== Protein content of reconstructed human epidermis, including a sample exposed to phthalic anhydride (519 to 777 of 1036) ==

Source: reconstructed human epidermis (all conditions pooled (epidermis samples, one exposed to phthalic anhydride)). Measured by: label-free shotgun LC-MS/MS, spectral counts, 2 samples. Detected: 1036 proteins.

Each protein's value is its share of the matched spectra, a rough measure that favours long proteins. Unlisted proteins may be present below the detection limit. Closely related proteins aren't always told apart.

Gene	Description	Abundance (%)	Found in
ARPC4	Actin-related protein 2/3 complex subunit 4	0.03	2/2
RPL31	Large ribosomal subunit protein eL31	0.03	2/2
ALDH7A1	Alpha-aminoadipic semialdehyde dehydrogenase	0.03	2/2
PPA1	Inorganic pyrophosphatase	0.029	2/2
RAB2A	Ras-related protein Rab-2A	0.029	2/2
AKR1C2	Aldo-keto reductase family 1 member C2	0.028	2/2
ESD	S-formylglutathione hydrolase	0.028	2/2
HDGF	Hepatoma-derived growth factor	0.028	2/2
EIF4H	Eukaryotic translation initiation factor 4H	0.028	2/2
BLVRB	Flavin reductase (NADPH)	0.028	2/2
CRABP2	Cellular retinoic acid-binding protein 2	0.028	2/2
PCYOX1	Prenylcysteine oxidase 1	0.028	2/2
RAC1	Ras-related C3 botulinum toxin substrate 1	0.028	2/2
ERH	Enhancer of rudimentary homolog	0.028	2/2
SDR16C5	Epidermal retinol dehydrogenase 2	0.028	2/2
RPL24	Large ribosomal subunit protein eL24	0.028	2/2
DPP3	Dipeptidyl peptidase 3	0.028	2/2
KRT72	Keratin, type II cytoskeletal 72	0.027	2/2
ARPC3	Actin-related protein 2/3 complex subunit 3	0.027	2/2
ATP5PD	ATP synthase peripheral stalk subunit d, mitochondrial	0.027	2/2
NAPA	Alpha-soluble NSF attachment protein	0.027	2/2
PPP1CA	Serine/threonine-protein phosphatase PP1-alpha catalytic subunit	0.027	2/2
MTHFD1	C-1-tetrahydrofolate synthase, cytoplasmic	0.027	2/2
VDAC3	Non-selective voltage-gated ion channel VDAC3	0.027	2/2
IL1RN	Interleukin-1 receptor antagonist protein	0.027	2/2
EBP	3-beta-hydroxysteroid-Delta(8),Delta(7)-isomerase	0.027	2/2
EIF3L	Eukaryotic translation initiation factor 3 subunit L	0.027	2/2
DLST	Dihydrolipoyllysine-residue succinyltransferase component of 2-oxoglutarate dehydrogenase complex, mitochondrial	0.027	2/2
RAB18	Ras-related protein Rab-18	0.027	2/2
IMPDH2	Inosine-5'-monophosphate dehydrogenase 2	0.027	2/2
MANF	Mesencephalic astrocyte-derived neurotrophic factor	0.027	1/2
KLK9	Kallikrein-9	0.026	2/2
KLK8	Kallikrein-8	0.026	2/2
PLIN3	Perilipin-3	0.026	2/2
NUTF2	Nuclear transport factor 2	0.026	2/2
LORICRIN	Loricrin	0.026	2/2
GLTP	Glycolipid transfer protein	0.025	2/2
PTMA	Prothymosin alpha	0.025	2/2
COMT	Catechol O-methyltransferase	0.025	2/2
FH	Fumarate hydratase, mitochondrial	0.025	2/2
GJB2	Gap junction beta-2 protein	0.025	2/2
NUDT5	ADP-sugar pyrophosphatase	0.025	2/2
LYPD3	Ly6/PLAUR domain-containing protein 3	0.025	2/2
PITHD1	PITH domain-containing protein 1	0.025	2/2
ATP6V0A1	V-type proton ATPase 116 kDa subunit a 1	0.025	2/2
SERPINA12	Serpin A12	0.025	2/2
MT-CO2	Cytochrome c oxidase subunit 2	0.025	2/2
RTCB	RNA-splicing ligase RtcB homolog	0.025	2/2
UGP2	UTP--glucose-1-phosphate uridylyltransferase	0.025	2/2
FKBP4	Peptidyl-prolyl cis-trans isomerase FKBP4	0.025	2/2
PRCP	Lysosomal Pro-X carboxypeptidase	0.025	2/2
SERPINB6	Serpin B6	0.025	2/2
DSC2	Desmocollin-2	0.025	2/2
RPS25	Small ribosomal subunit protein eS25	0.025	2/2
STRAP	Serine-threonine kinase receptor-associated protein	0.025	2/2
RPL35	Large ribosomal subunit protein uL29	0.025	2/2
LAMP2	Lysosome-associated membrane glycoprotein 2	0.025	2/2
ARF4	ADP-ribosylation factor 4	0.025	2/2
TMEM40	Transmembrane protein 40	0.025	2/2
PSMD1	26S proteasome non-ATPase regulatory subunit 1	0.025	2/2
SHMT2	Serine hydroxymethyltransferase, mitochondrial	0.025	2/2
RUVBL1	RuvB-like 1	0.025	2/2
SEC11A	Signal peptidase complex catalytic subunit SEC11A	0.025	2/2
HSPH1	Heat shock protein 105 kDa	0.025	2/2
RDH12	Retinol dehydrogenase 12	0.025	2/2
NSDHL	Sterol-4-alpha-carboxylate 3-dehydrogenase, decarboxylating	0.024	2/2
SPTBN2	Spectrin beta chain, non-erythrocytic 2	0.024	2/2
ATP1A1	Sodium/potassium-transporting ATPase subunit alpha-1	0.024	2/2
EIF3E	Eukaryotic translation initiation factor 3 subunit E	0.024	2/2
PCBP2	Poly(rC)-binding protein 2	0.024	2/2
HMGB1	High mobility group protein B1	0.024	2/2
COX5A	Cytochrome c oxidase subunit 5A, mitochondrial	0.024	2/2
IL36G	Interleukin-36 gamma	0.024	2/2
KLK11	Kallikrein-11	0.024	2/2
GBA1	Lysosomal acid glucosylceramidase	0.023	2/2
NPC2	NPC intracellular cholesterol transporter 2	0.023	2/2
PSMB6	Proteasome subunit beta type-6	0.023	2/2
CRNN	Cornulin	0.023	2/2
CYB5R2	NADH-cytochrome b5 reductase 2	0.023	2/2
TUBA4A	Tubulin alpha-4A chain	0.023	2/2
HYOU1	Hypoxia up-regulated protein 1	0.023	2/2
RAB6A	Ras-related protein Rab-6A	0.023	2/2
FAM162A	Protein FAM162A	0.022	2/2
ATP6V1G1	V-type proton ATPase subunit G 1	0.022	2/2
CYC1	Cytochrome c1, heme protein, mitochondrial	0.022	2/2
SNRPB	Small nuclear ribonucleoprotein-associated proteins B and B'	0.022	2/2
RPS29	Small ribosomal subunit protein uS14	0.022	2/2
CORO1C	Coronin-1C	0.022	2/2
SEPTIN8	Septin-8	0.022	2/2
TUBA1C	Tubulin alpha-1C chain	0.022	2/2
LRRC59	Leucine-rich repeat-containing protein 59	0.022	2/2
DCTN2	Dynactin subunit 2	0.022	2/2
RPS24	Small ribosomal subunit protein eS24	0.022	2/2
STT3A	Dolichyl-diphosphooligosaccharide--protein glycosyltransferase subunit STT3A	0.022	2/2
SSR4	Translocon-associated protein subunit delta	0.022	2/2
TACSTD2	Tumor-associated calcium signal transducer 2	0.022	2/2
DBI	Acyl-CoA-binding protein	0.022	2/2
IARS1	Isoleucine--tRNA ligase, cytoplasmic	0.022	2/2
COPB1	Coatomer subunit beta	0.022	2/2
TMEM43	Transmembrane protein 43	0.022	2/2
CSNK1A1	Casein kinase I isoform alpha	0.022	2/2
EIF4B	Eukaryotic translation initiation factor 4B	0.021	2/2
RPLP1	Large ribosomal subunit protein P1	0.021	2/2
ASS1	Argininosuccinate synthase	0.021	2/2
TMED9	Transmembrane emp24 domain-containing protein 9	0.021	2/2
PSMC6	26S proteasome regulatory subunit 10B	0.021	2/2
SARG	Specifically androgen-regulated gene protein	0.02	2/2
PSMD7	26S proteasome non-ATPase regulatory subunit 7	0.02	2/2
MTPN	Myotrophin	0.02	2/2
PTGES3	Prostaglandin E synthase 3	0.02	2/2
NAP1L4	Nucleosome assembly protein 1-like 4	0.02	2/2
KLK6	Kallikrein-6	0.02	2/2
AADAC	Arylacetamide deacetylase	0.02	2/2
TPD52L2	Tumor protein D54	0.02	2/2
ALYREF	THO complex subunit 4	0.02	2/2
AK2	Adenylate kinase 2, mitochondrial	0.02	2/2
FDPS	Farnesyl pyrophosphate synthase	0.02	2/2
HNRNPH1	Heterogeneous nuclear ribonucleoprotein H	0.02	2/2
USO1	General vesicular transport factor p115	0.02	2/2
DSTN	Destrin	0.02	2/2
HSD17B12	Very-long-chain 3-oxoacyl-CoA reductase	0.02	2/2
AGA	N(4)-(beta-N-acetylglucosaminyl)-L-asparaginase	0.02	2/2
NAP1L1	Nucleosome assembly protein 1-like 1	0.02	2/2
TSPO	Translocator protein	0.02	2/2
LMNB2	Lamin-B2	0.02	2/2
RAB5A	Ras-related protein Rab-5A	0.02	2/2
POR	NADPH--cytochrome P450 reductase	0.02	2/2
CDC37	Hsp90 co-chaperone Cdc37	0.02	2/2
LIMA1	LIM domain and actin-binding protein 1	0.02	2/2
SLC27A4	Long-chain fatty acid transport protein 4	0.02	2/2
AP1B1	AP-1 complex subunit beta-1	0.02	2/2
KRT18	Keratin, type I cytoskeletal 18	0.02	2/2
ILF2	Interleukin enhancer-binding factor 2	0.02	2/2
PDCD6	Programmed cell death protein 6	0.02	2/2
PSMD8	26S proteasome non-ATPase regulatory subunit 8	0.02	2/2
LMAN1	Protein ERGIC-53	0.02	2/2
PSAT1	Phosphoserine aminotransferase	0.02	2/2
USP5	Ubiquitin carboxyl-terminal hydrolase 5	0.02	2/2
MAPK1	Mitogen-activated protein kinase 1	0.02	2/2
CYFIP1	Cytoplasmic FMR1-interacting protein 1	0.02	2/2
ACO2	Aconitate hydratase, mitochondrial	0.02	2/2
RAP1B	Ras-related protein Rap-1b	0.019	2/2
HSD17B10	3-hydroxyacyl-CoA dehydrogenase type-2	0.019	2/2
GART	Trifunctional purine biosynthetic protein adenosine-3	0.019	2/2
FARSB	Phenylalanine--tRNA ligase beta subunit	0.019	2/2
PPP1R13L	RelA-associated inhibitor	0.019	1/2
ATOX1	Copper transport protein ATOX1	0.018	2/2
CHMP4B	Charged multivesicular body protein 4b	0.018	2/2
ACAA2	3-ketoacyl-CoA thiolase, mitochondrial	0.018	2/2
LCN2	Neutrophil gelatinase-associated lipocalin	0.018	2/2
NLRP10	NACHT, LRR and PYD domains-containing protein 10	0.018	2/2
CTSA	Lysosomal protective protein	0.018	2/2
GDA	Guanine deaminase	0.018	2/2
TPP1	Tripeptidyl-peptidase 1	0.018	2/2
TYMP	Thymidine phosphorylase	0.018	2/2
BTF3	Transcription factor BTF3	0.018	2/2
CRYBG1	Beta/gamma crystallin domain-containing protein 1	0.018	2/2
OLA1	Obg-like ATPase 1	0.018	2/2
HPRT1	Hypoxanthine-guanine phosphoribosyltransferase	0.018	2/2
CYB5R3	NADH-cytochrome b5 reductase 3	0.018	2/2
CDV3	Protein CDV3 homolog	0.018	2/2
SEC22B	Vesicle-trafficking protein SEC22b	0.018	2/2
COX5B	Cytochrome c oxidase subunit 5B, mitochondrial	0.018	2/2
PRMT5	Protein arginine N-methyltransferase 5	0.018	2/2
KTN1	Kinectin	0.018	2/2
ARL8B	ADP-ribosylation factor-like protein 8B	0.018	2/2
AKR1C3	Aldo-keto reductase family 1 member C3	0.018	2/2
ARF6	ADP-ribosylation factor 6	0.017	2/2
DHCR7	7-dehydrocholesterol reductase	0.017	2/2
ADH5	Alcohol dehydrogenase class-3	0.017	2/2
PGM1	Phosphoglucomutase-1	0.017	2/2
ATP5F1C	ATP synthase F(1) complex subunit gamma, mitochondrial	0.017	2/2
HMOX2	Heme oxygenase 2	0.017	2/2
HNRNPAB	Heterogeneous nuclear ribonucleoprotein A/B	0.017	2/2
NME1	Nucleoside diphosphate kinase A	0.017	2/2
SLC25A13	Electrogenic aspartate/glutamate antiporter SLC25A13, mitochondrial	0.017	2/2
PGRMC2	Membrane-associated progesterone receptor component 2	0.017	2/2
MYDGF	Myeloid-derived growth factor	0.017	2/2
ALDH9A1	4-trimethylaminobutyraldehyde dehydrogenase	0.017	2/2
RAD23B	UV excision repair protein RAD23 homolog B	0.017	2/2
KPLCE	Protein KPLCE	0.017	2/2
APRT	Adenine phosphoribosyltransferase	0.017	2/2
CREG1	Protein CREG1	0.017	2/2
UCHL3	Ubiquitin carboxyl-terminal hydrolase isozyme L3	0.017	2/2
PLBD2	Putative phospholipase B-like 2	0.017	2/2
RPL34	Large ribosomal subunit protein eL34	0.017	2/2
RBBP4	Histone-binding protein RBBP4	0.017	2/2
UBE2V1	Ubiquitin-conjugating enzyme E2 variant 1	0.017	2/2
LAMC2	Laminin subunit gamma-2	0.017	2/2
PRKDC	DNA-dependent protein kinase catalytic subunit	0.017	2/2
TXNL1	Thioredoxin-like protein 1	0.017	2/2
ATP5MG	ATP synthase F(0) complex subunit g, mitochondrial	0.017	2/2
PAFAH1B1	Platelet-activating factor acetylhydrolase IB subunit beta	0.017	2/2
SPTBN1	Spectrin beta chain, non-erythrocytic 1	0.017	2/2
VARS1	Valine--tRNA ligase	0.017	2/2
LGALSL	Galectin-related protein	0.017	2/2
SF3B3	Splicing factor 3B subunit 3	0.017	2/2
KARS1	Lysine--tRNA ligase	0.017	2/2
ITGA3	Integrin alpha-3	0.017	2/2
PSMD13	26S proteasome non-ATPase regulatory subunit 13	0.017	2/2
RBM3	RNA-binding protein 3	0.017	2/2
COL1A1	Collagen alpha-1(I) chain	0.017	1/2
YBX1	Y-box-binding protein 1	0.016	1/2
TMT1A	Thiol S-methyltransferase TMT1A	0.016	2/2
ASAH1	Acid ceramidase	0.016	2/2
G3BP1	Ras GTPase-activating protein-binding protein 1	0.016	2/2
PSMC3	26S proteasome regulatory subunit 6A	0.016	2/2
CYB5A	Cytochrome b5	0.016	2/2
TBCA	Tubulin-specific chaperone A	0.016	2/2
AKR1A1	Aldo-keto reductase family 1 member A1	0.015	2/2
EEA1	Early endosome antigen 1	0.015	2/2
CACYBP	Calcyclin-binding protein	0.015	2/2
RPL29	Large ribosomal subunit protein eL29	0.015	2/2
USP7	Ubiquitin carboxyl-terminal hydrolase 7	0.015	2/2
NDRG2	Protein NDRG2	0.015	2/2
RRBP1	Ribosome-binding protein 1	0.015	2/2
ATP6V0D1	V-type proton ATPase subunit d 1	0.015	2/2
VPS4B	Vacuolar protein sorting-associated protein 4B	0.015	2/2
CNFN	Cornifelin	0.015	2/2
GRN	Progranulin	0.015	2/2
CAPNS2	Calpain small subunit 2	0.015	2/2
UQCRQ	Cytochrome b-c1 complex subunit 8	0.015	2/2
THRB	Thyroid hormone receptor beta	0.015	2/2
MYG1	MYG1 exonuclease	0.015	2/2
SNRPD3	Small nuclear ribonucleoprotein Sm D3	0.015	2/2
CSNK2A1	Casein kinase II subunit alpha	0.015	2/2
ALDH3A1	Aldehyde dehydrogenase, dimeric NADP-preferring	0.015	2/2
HSPA2	Heat shock-related 70 kDa protein 2	0.015	2/2
LMAN2	Vesicular integral-membrane protein VIP36	0.015	2/2
RAB25	Ras-related protein Rab-25	0.015	2/2
ECHS1	Enoyl-CoA hydratase, mitochondrial	0.015	2/2
RANBP1	Ran-specific GTPase-activating protein	0.015	2/2
TOLLIP	Toll-interacting protein	0.015	2/2
SEC61A1	Protein transport protein Sec61 subunit alpha isoform 1	0.015	2/2
YWHAH	14-3-3 protein eta	0.015	2/2
RPL37A	Large ribosomal subunit protein eL43	0.015	2/2
SNRPD2	Small nuclear ribonucleoprotein Sm D2	0.015	2/2
RPL22	Large ribosomal subunit protein eL22	0.015	2/2
ARHGAP1	Rho GTPase-activating protein 1	0.015	2/2
RER1	Protein RER1	0.015	2/2
PSMC1	26S proteasome regulatory subunit 4	0.015	2/2
SSR1	Translocon-associated protein subunit alpha	0.015	2/2
TMEM33	Transmembrane protein 33	0.015	2/2
LMNB1	Lamin-B1	0.015	2/2
TMED7	Transmembrane emp24 domain-containing protein 7	0.015	2/2
ELOC	Elongin-C	0.015	2/2
ECH1	Delta(3,5)-Delta(2,4)-dienoyl-CoA isomerase, mitochondrial	0.015	2/2
SRSF1	Serine/arginine-rich splicing factor 1	0.015	2/2
EIF3M	Eukaryotic translation initiation factor 3 subunit M	0.015	2/2
PSMD12	26S proteasome non-ATPase regulatory subunit 12	0.015	2/2
ETF1	Eukaryotic peptide chain release factor subunit 1	0.015	2/2
RBMX	RNA-binding motif protein, X chromosome	0.015	2/2
HNRNPF	Heterogeneous nuclear ribonucleoprotein F	0.015	2/2
DNAJB1	DnaJ homolog subfamily B member 1	0.015	2/2
DNM2	Dynamin-2	0.015	2/2
DECR1	2,4-dienoyl-CoA reductase [(3E)-enoyl-CoA-producing], mitochondrial	0.015	2/2
CALM1	Calmodulin-1	0.013	1/2
SLPI	Antileukoproteinase	0.013	1/2
UQCRH	Cytochrome b-c1 complex subunit 6, mitochondrial	0.013	1/2